== Zinc finger protein 460 (ZNF460) in Homo sapiens [Q14592] ==

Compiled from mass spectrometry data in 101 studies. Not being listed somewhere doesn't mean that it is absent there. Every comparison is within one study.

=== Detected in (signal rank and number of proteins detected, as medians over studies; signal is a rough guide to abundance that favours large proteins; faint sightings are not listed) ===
* Kasumi-1 cells [no. 880 of 3000 (1 study)]
* MD55A3 cells [no. 2300 of 7700 (1 study)]
* prostate tumor orthograft (Homo sapiens with Mus musculus) [no. 1500 of 3000 (1 study)]
* cancer cell lines [no. 3100 of 7300 (1 study)]
* T-REx-293 cells [no. 3600 of 8900 (1 study)]
* SW620 cells [no. 3600 of 7900 (1 study)]
* MDA-MB-468 cells [no. 4400 of 11000 (1 study)]
* patient-derived glioblastoma cells [no. 2700 of 4100 (1 study)]
* KM12L4a cells [no. 3200 of 5600 (1 study)]
* Merkel cell carcinoma xenograft tumor (Homo sapiens with Mus musculus) [no. 4600 of 11000 (1 study)]
* Ramos cells [no. 3800 of 6700 (2 studies, 3200 to 4300)]
* MM.1S cells [no. 3700 of 6500 (2 studies, 2200 to 5300)]
* CD34+ hematopoietic stem/progenitor cells [no. 4000 of 7000 (1 study)]
* RC-K8 cells [no. 4300 of 7800 (1 study)]
* SW480 cells [no. 4400 of 8200 (2 studies, 3100 to 5700)]
* SH-SY5Y cells [no. 4300 of 7500 (3 studies, 3200 to 6100)]
* THP-1 cells [no. 4000 of 6600 (2 studies, 3900 to 4200)]
* mesenchymal stem cells [no. 4400 of 7500 (1 study)]
* OVCAR-3 cells [no. 4300 of 7300 (1 study)]
* iPSC-derived cardiomyocytes [no. 4700 of 8600 (2 studies, 2500 to 6900)]
* Huh7 cells [no. 5300 of 11000 (1 study)]
* HEK293 cells [no. 4400 of 7400 (8 studies, middle half 4000 to 4700)]
* MIA PaCa-2 cells [no. 4300 of 7000 (1 study)]
* MV4-11 cells [no. 4000 of 6000 (1 study)]
* LS180 cells [no. 5400 of 11000 (1 study)]
* telencephalic organoids [no. 4000 of 5900 (1 study)]
* LNCaP cells [no. 5000 of 8800 (1 study)]
* SNU-C5 cells (Homo sapiens with Escherichia coli) [no. 5100 of 9100 (1 study)]
* HCT116 cells [no. 4700 of 7800 (3 studies, 4100 to 6100)]
* HaCaT cells [no. 4900 of 8400 (1 study)]
* SNU-C5 cells [no. 4800 of 8000 (1 study)]
* HEK293T cells [no. 4800 of 7800 (1 study)]
* induced pluripotent stem cells [no. 4900 of 8000 (6 studies, 2100 to 6000)]
* K562 cells [no. 4500 of 6900 (1 study)]
* glioblastoma cells [no. 5100 of 8700 (2 studies, 4200 to 6000)]
* A-498 cells [no. 4700 of 7400 (1 study)]
* LNCaP AI cells [no. 4600 of 6700 (1 study)]
* BT-20 cells [no. 5000 of 8100 (1 study)]
* RKO cells [no. 4900 of 7400 (1 study)]
* iPSC-derived cardiac cells [no. 4800 of 6800 (1 study)]
* OV231 cells [no. 4900 of 7200 (1 study)]
* NCI-H660 cells [no. 5800 of 9500 (1 study)]
* OPM-2 cells [no. 5400 of 8100 (1 study)]
* 1BR3-hTERT cells [no. 5100 of 7400 (1 study)]
* A549 cells [no. 5300 of 7900 (2 studies, 5100 to 5500)]
* HepG2 cells [no. 5300 of 7800 (1 study)]
* embryoid bodies [no. 5900 of 9500 (1 study)]
* OCI-Ly1 cells [no. 5400 of 7900 (1 study)]
* JJN-3 cells [no. 5600 of 8400 (1 study)]
* lymphoma cell lines [no. 5800 of 9100 (1 study)]
* NALM-6 cells [no. 5700 of 8100 (1 study)]
* Flp-In T-REx 293 cells [no. 5800 of 8300 (1 study)]
* MCF7 cells [no. 5900 of 8900 (1 study)]
* D283 Med cells [no. 6200 of 9600 (1 study)]
* SK-MEL-28 cells [no. 6700 of 11000 (1 study)]
* prostate cancer cells [no. 6600 of 9600 (1 study)]
* 1321N1 cells [no. 7400 of 11000 (1 study)]

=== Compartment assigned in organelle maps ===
* nucleus [NCI-H1975 cells, NCI-H727 cells, HEK293 cells]
* nucleosol [HCC827 cells]

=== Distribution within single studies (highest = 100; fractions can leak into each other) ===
* CAL-51 cells 100, BT-20 cells 89, HCC1143 cells 87, HCC1419 cells 80, down to MDA-MB-157 cells 35
* SUM185PE cells 100, HCC1937 cells 65, MDA-MB-468 cells 43, BT-549 cells 39, down to HCC1599 cells 20

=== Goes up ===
* human HCT-116 colon cancer cells | CB039 (24 h) vs DMSO | 1.6-fold (n=4)
* human HEK293 cells | MG132 vs untreated, in Tim8b knockout | 1.7-fold (n=3)
* human HEK293 wild-type cells | hypoxia (1% O2, 1 week) vs normoxia (21% O2) | 1.8-fold (n=3)
* human HEK293T cells | MG132 vs DMSO in cysteine-free medium | 1.9-fold (n=4)
* human HFFF-TERT fibroblasts | MG132 (from 2 h after infection) vs no MG132, in vaccinia virus infection at 12 h | 3.1-fold (n=3)
* human IMR90 lung fibroblasts | 8 uM Bortezomib (4 h) vs untreated, proliferative cells | 1.6-fold (n=4)
* human induced pluripotent stem cells 201B7 vs human dermal fibroblasts HDF1388 in culture | iPSC 201B7 vs parental dermal fibroblasts | 2.6-fold (n=3)
* human Ff-I01 iPSCs differentiated into hepatocyte-like cells in 2D culture | day 4 of differentiation vs day 0 iPSCs | 2.1-fold (n=2)
* human Ff-I01 iPSCs differentiated into hepatocyte-like cells in 2D culture | day 7 of differentiation vs day 0 iPSCs | 1.4-fold (n=3)
* human Ff-I01 iPSCs differentiated into hepatocyte-like cells in 2D culture | day 9 of differentiation vs day 0 iPSCs | 1.5-fold (n=3)
* human Ff-I01 iPSCs differentiated into hepatocyte-like cells in 2D culture | day 11 of differentiation vs day 0 iPSCs | 1.6-fold (n=3)
* human K562 chronic myeloid leukemia cells and their imatinib-resistant derivative ImR | imatinib-resistant ImR vs parental K562, both drug-free | 1.6-fold (n=4)
* chromatin-enriched fraction of human H9 naive pluripotent stem cells | DNMT3L knockout vs wild type | 3.1-fold (n=3)
* human NCI-H1944 lung adenocarcinoma cells | IFN-γ (48 h) vs no IFN-γ, both with PTP4A1 siRNA | 1.3-fold (n=3)
* human PaTu-8988T pancreatic cancer cells | 500 nM brequinar (24 h) vs DMSO | 1.4-fold (n=3)
* human PaTu-8988T pancreatic cancer cells | 5 uM brequinar (24 h) vs DMSO | 2.1-fold (n=3)

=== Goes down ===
* human A549-ACE2 cells | DZNep vs vehicle, mock-infected | quantified only in mock vehicle (n=4)
* primary B cells isolated from human peripheral blood and cultured | EBV infection (28 days) vs uninfected | 1.4-fold (n=3)
* human Calu-3 lung adenocarcinoma cells | ancestral SARS-CoV-2 (3 days) vs UV-inactivated ancestral virus | 1.6-fold (n=3)
* human Calu-3 lung adenocarcinoma cells | ancestral SARS-CoV-2 (3 days) vs not infected | 1.8-fold (n=3)
* human Calu-3 lung adenocarcinoma cells | alpha variant SARS-CoV-2 (3 days) vs not infected | 1.4-fold (n=3)
* 10-week cortical organoids differentiated from human induced pluripotent stem cells vs human induced pluripotent stem cells (UCLiOO017-A-1 line) | cortical organoids (IDMA medium) vs undifferentiated iPSCs | quantified only in iPSC (n=3)
* human HCT116 colorectal cancer cells | BRG1 knockout after 8 months vs early time point | 1.3-fold (n=2)
* human HEK293 cells | cycloheximide (100 µg/ml, 24 h) vs DMSO | 1.5-fold (n=3)
* human HEK293 cells | CC-885 (1 µM, 24 h) vs DMSO | 1.3-fold (n=3)
* human HEK293T cells | DMAC1 knockout vs wild type | quantified only in wild type (n=3)
* human HEK293T cells | NDUFB10 knockout vs wild type | 1.6-fold (n=3)
* proliferative early-passage human IMR90 lung fibroblasts | Inflachromene (5 days) vs untreated | quantified only in untreated (n=3)
* induced hepatocytes differentiated from human iPSCs in culture vs human induced pluripotent stem cells | induced hepatocytes vs iPSCs, both control | 5.5-fold (n=5)
* H9 human embryonic stem cells differentiating into induced neurons by NGN2 induction | day 2 vs day 0 of neuronal differentiation | 1.4-fold (n=2)
* H9 human embryonic stem cells differentiating into induced neurons by NGN2 induction | day 8 vs day 0 of neuronal differentiation | 1.8-fold (n=2)
* H9 human embryonic stem cells differentiating into induced neurons by NGN2 induction | day 10 vs day 0 of neuronal differentiation | 1.7-fold (n=2)
* H9 human embryonic stem cells differentiating into induced neurons by NGN2 induction | day 12 vs day 0 of neuronal differentiation | 1.8-fold (n=2)
* human iPSC-derived cardiomyocytes | day 60 vs day 5 of maturation, wild type | 6.3-fold (n=3)
* human induced pluripotent stem cells differentiated into keratinocytes in culture | day 17 of differentiation vs day 0 | 1.7-fold (n=5)
* human LNCaP cells grown in charcoal-stripped serum medium | 10 nM R1881 vs ethanol vehicle | 1.6-fold (n=3)
* human LNCaP cells | compound T (48 h) vs DMSO | 1.8-fold (n=3)
* human MM.1S multiple myeloma cells | E14 (1 µM, 18 h) vs DMSO | 1.6-fold (n=4)
* human OCI-Ly18 diffuse large B cell lymphoma cells | DOT1L inhibitor plus EZH2 inhibitor vs DMSO | 1.5-fold (n=4)
* human P12-ICHIKAWA T-cell acute lymphoblastic leukemia cells | triciribine (24 h) vs DMSO (24 h) | 1.4-fold (n=4)
* human PANC-1 pancreatic cancer cells | RMC-7977 (168 h) vs DMSO | 1.9-fold (n=3)
* human SW620 colorectal adenocarcinoma cells vs human SW480 colorectal adenocarcinoma cells | SW620 vs SW480 cells | 1.3-fold (n=3)
* human UM-Chor1 chordoma cells expressing Cas9 | TBXT-inhibiting DARPin D4 vs control DARPin E3_5, both with non-targeting sgRNA | 1.8-fold (n=3)
* human UM-Chor1 chordoma cells expressing Cas9 | TBXT-inhibiting DARPin D4 vs control DARPin E3_5, both with IGFBP3 knockout | 3.2-fold (n=3)

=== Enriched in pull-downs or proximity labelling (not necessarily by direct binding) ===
* GFP pull-downs from human cells | full-length MKLP2-GFP pull-down vs GFP alone | quantified only in MKLP2 full-length (n=3)
* APEX proximity-labelling streptavidin pull-downs from human HEK293 cells expressing mu-opioid receptor | EYA4-APEX vs cytosolic APEX | 8-fold (n=3)
* anti-GFP pull-downs from human HEK293T cells transiently expressing GFP-fusion proteins | GFP-TRIB3 pull-down vs GFP alone | quantified only in TRIB3 WT (n=3)
* anti-GFP pull-downs from human HEK293T cells transiently expressing GFP-fusion proteins | GFP-TRIB3 N-terminal deletion pull-down vs GFP alone | quantified only in TRIB3 dN (n=3)
* anti-GFP pull-downs from human HEK293T cells transiently expressing GFP-fusion proteins | GFP-TRIB3 C-terminal deletion pull-down vs GFP alone | quantified only in TRIB3 dC (n=3)
* anti-His pull-downs from human HEK293T Flp-In T-REx cells after DSP cross-linking and digitonin lysis | AFG3L2 E408Q-His pull-down vs cells without His-tagged bait | 2.8-fold (n=4)
* His6-tagged bait pull-downs on m-IMAC columns from human MCF-7 cell lysate | His6-Max pull-down vs His6-GFP control pull-down | 3.5-fold (n=3, technical repeats)
* streptavidin pull-downs of biotinylated proteins from human RKO cells expressing TurboID-TRIM52 vs streptavidin pull-downs of biotinylated proteins from human RKO cells expressing TurboID-EGFP | TurboID-TRIM52 pull-down vs TurboID-EGFP pull-down, both with epoxomicin | 11-fold (n=3)
* streptavidin pull-downs from human U2OS Flp-In T-REx cells expressing TurboID fusions, induced with tetracycline for 24 h | TurboID-Δ133p53β pull-down vs TurboID alone | quantified only in Δ133p53β (n=3)
* anti-Cav-1 pull-downs from human XG-21 myeloma cells vs anti-IgG isotype control pull-downs from human XG-21 myeloma cells | Cav-1 pull-down vs IgG isotype control pull-down | quantified only in Cav-1 IP (n=5)

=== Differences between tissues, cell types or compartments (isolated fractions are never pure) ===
* Homo sapiens CD4+ T cells | nucleus vs cytosol, resting cells | 2.2-fold higher (n=3)
* Homo sapiens HEK293F cells | nuclear fraction vs cytoplasmic fraction | quantified only in nucleus input (n=4)

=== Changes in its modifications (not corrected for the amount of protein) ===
* K203 ubiquitination (GlyGly on lysine) (Q14592): human TMD8 B-cell lymphoma cells | CSK inhibitor (5 min) vs DMSO | 2.5-fold lower (n=2)
* S489 phosphorylation (Q14592): human BL-2 Burkitt lymphoma cells | 30 min anti-IgM stimulation vs unstimulated, both with DMSO solvent | 1.4-fold lower (n=2)
* T387 phosphorylation (Q14592): human BL-2 Burkitt lymphoma cells | 30 min anti-IgM stimulation vs unstimulated, both with DMSO solvent | 2.1-fold lower (n=2)
* T443 phosphorylation (Q14592): human BL-2 Burkitt lymphoma cells | 30 min anti-IgM stimulation vs unstimulated, both with DMSO solvent | 7.2-fold lower (n=2)